## RPS3A, Small ribosomal subunit protein eS1, Oryctolagus cuniculus [G1SS70]

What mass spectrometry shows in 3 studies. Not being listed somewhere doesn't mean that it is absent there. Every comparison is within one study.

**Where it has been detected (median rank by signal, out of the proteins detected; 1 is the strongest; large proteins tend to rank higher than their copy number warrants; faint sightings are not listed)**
• liver — #64 of 1100 (1 study)
• liver (Oryctolagus cuniculus with Rabbit haemorrhagic disease virus) — #71 of 1200 (1 study)
• heart left ventricle — #690 of 4300 (1 study)

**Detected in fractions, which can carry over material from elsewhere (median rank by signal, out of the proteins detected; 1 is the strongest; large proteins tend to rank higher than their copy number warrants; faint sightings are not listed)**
• brain, extracellular vesicles — #280 of 1600 (1 study)